Mus musculus Low-density lipoprotein receptor-related protein 10 (Lrp10)

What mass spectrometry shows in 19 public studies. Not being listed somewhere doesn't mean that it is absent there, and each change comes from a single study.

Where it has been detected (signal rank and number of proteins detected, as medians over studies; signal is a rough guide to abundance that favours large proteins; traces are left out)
- intestinal epithelial cells [rank 3000 of 7300 (1 study)]
- Th17 cells [rank 3700 of 6000 (1 study)]
- NIH-3T3 cells [rank 4100 of 6800 (1 study)]
- ML-1 cells [rank 4300 of 7000 (1 study)]
- Hepa 1-6 cells [rank 4700 of 7800 (1 study)]
- mast cells [rank 4300 of 6600 (1 study)]
- spinal cord macrophages [rank 5600 of 8400 (1 study)]
- embryonic fibroblasts [rank 5700 of 8200 (3 studies, 3300 to 6000)]

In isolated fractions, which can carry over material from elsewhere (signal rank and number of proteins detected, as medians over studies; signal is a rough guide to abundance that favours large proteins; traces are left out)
- B16-F1R2 cells, extracellular vesicles [rank 320 of 1500 (1 study)]

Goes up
- LPS and IL-4 (24 h) vs naive — CD19+ B cells sorted from lymph nodes of adult C57BL/6 mice — 2.5× (n=3)
- CD3/CD28 activation for 24 h vs non-stimulated, empty vector — primary CD4+ T cells from mice transduced with an empty vector — 1.8× (n=4)
- CD3/CD28 activation for 48 h vs non-stimulated, empty vector — primary CD4+ T cells from mice transduced with an empty vector — 2.5× (n=4)
- Dot1l knockout vs wild type — mouse CD8 T cells activated and expanded in culture for 8 days — 2× (n=4)
- SGC-0946 vs DMSO — mouse CD8 T cells activated and expanded in culture for 8 days — 1.5× (n=4)
- CD3/CD28 stimulation for 48 h vs not stimulated, Foxk1 knockout — CD8+ T cells from wild-type mice — quantified only in KO 48 h (n=4)
- wild-type C. rodentium-attached cells (6 dpi) vs uninfected — EpCAM+ colonic epithelial cells sorted from distal colon of C57BL/6 mice — 1.8× (n=3)
- CRM12 C. rodentium-attached cells (6 dpi) vs uninfected — EpCAM+ colonic epithelial cells sorted from distal colon of C57BL/6 mice — 1.7× (n=3)
- CYLD-deficient vs wild-type, day 4 of reprogramming — mouse embryonic fibroblasts and early iPSC colonies during reprogramming with Yamanaka factors — 1.7× (n=3)
- IL-4 vs untreated — cultured primary mouse mast cells — 4.1× (n=4)
- IgE and IL-4 vs untreated — cultured primary mouse mast cells — 4.6× (n=4)
- IL-4 and IL-33 vs untreated — cultured primary mouse mast cells — 5.1× (n=4)
- IgE, IL-4 and IL-33 vs untreated — cultured primary mouse mast cells — 4.3× (n=4)
- CpG vs mock — MutuDC dendritic cell line from mouse — quantified only in CpG (n=3)
- bafilomycin A1 vs mock — MutuDC dendritic cell line from mouse — quantified only in BafA1 (n=3)

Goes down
- 200 nM halofuginone (5 h) vs untreated, in eIF2α S/S cells — mouse embryonic fibroblasts with wild-type eIF2α (S/S) — 1.7× (n=2)
- 200 nM halofuginone (5 h) vs untreated, in eIF2α A/A cells — mouse embryonic fibroblasts with non-phosphorylatable eIF2α (S51A, A/A) — 1.7× (n=2)

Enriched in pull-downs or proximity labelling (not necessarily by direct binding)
- LysoTag lysosome IP vs mock IP, wild-type VPS35 — anti-HA pull-downs from immortalized mouse embryonic fibroblasts — 9.8× (n=6)
- LysoTag lysosome IP vs mock IP — anti-HA pull-downs from homozygous VPS35 D620N knock-in mouse embryonic fibroblasts — 5.7× (n=6)